## Rattus norvegicus Stam2, Signal transducing adapter molecule 2

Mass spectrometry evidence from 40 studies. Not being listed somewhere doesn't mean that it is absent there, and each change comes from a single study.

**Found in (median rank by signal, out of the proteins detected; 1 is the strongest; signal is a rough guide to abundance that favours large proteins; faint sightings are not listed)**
- bone marrow mesenchymal stromal cells — #200 of 7300 (1 study)
- atrial cardiomyocytes — #240 of 4400 (1 study)
- heart ventricle — #410 of 2100 (1 study)
- neurointermediate lobe of pituitary — #1400 of 7400 (2 studies, 1200 to 1700)
- lateral septum — #1300 of 3800 (1 study)
- RCS cells — #1400 of 3400 (1 study)
- heart left ventricle — #1500 of 3600 (2 studies, 770 to 2300)
- cultured neuronal cells — #2100 of 6300 (1 study)
- primitive heart tube — #2200 of 7100 (1 study)
- brain — #2000 of 5500 (2 studies, 1600 to 2500)
- hippocampus — #2500 of 8000 (3 studies, 920 to 4100)
- heart primordium — #2500 of 7200 (1 study)
- submandibular gland — #2100 of 4700 (1 study)
- PC12 cells — #1900 of 3600 (3 studies, 1000 to 2100)
- spinal cord — #2500 of 5700 (4 studies, 1400 to 3300)
- left atrium — #2500 of 5600 (1 study)
- cardiomyocytes — #2500 of 4700 (2 studies, 2400 to 2500)
- right atrium — #2700 of 5700 (1 study)
- cardiac fibroblasts — #1900 of 2800 (1 study)
- NR8383 cells — #2900 of 6000 (1 study)
- lung — #3200 of 7600 (2 studies, 2900 to 3600)
- liver — #2700 of 5300 (2 studies, 2200 to 3300)
- kidney — #3300 of 7300 (3 studies, 2500 to 3900)
- testis — #2900 of 5600 (1 study)
- trigeminal ganglion — #2800 of 4800 (1 study)
- prostate — #2500 of 3900 (1 study)
- left ventricle — #3000 of 5400 (1 study)
- glomerulus — #3400 of 6200 (1 study)
- frontal cortex — #3600 of 6700 (1 study)
- right ventricle — #3300 of 5300 (1 study)
- kidney tubules — #3600 of 5900 (1 study)
- heart — #4000 of 6700 (1 study)
- INS-1E cells — #6000 of 10000 (1 study)

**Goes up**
- 7-day myotubes vs undifferentiated myoblasts — membrane-enriched fraction of rat L6 myoblast cell line differentiated into myotubes — 1.4-fold (n=3)

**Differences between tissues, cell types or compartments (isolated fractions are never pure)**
- cytoplasm vs total lysate — Rattus norvegicus INS-1E cells — 1.8-fold higher (n=3)